# Chlorocebus sabaeus STX3, Syntaxin 3

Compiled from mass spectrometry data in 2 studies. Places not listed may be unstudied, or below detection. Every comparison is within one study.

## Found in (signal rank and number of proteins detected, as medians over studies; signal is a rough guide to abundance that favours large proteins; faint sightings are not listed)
Vero E6 cells (Chlorocebus sabaeus with Severe acute respiratory syndrome coronavirus 2) | rank 3300 of 6100 (1 study)
Vero E6 cells | rank 3600 of 6100 (1 study)
COS-7 cells | rank 4100 of 7900 (1 study)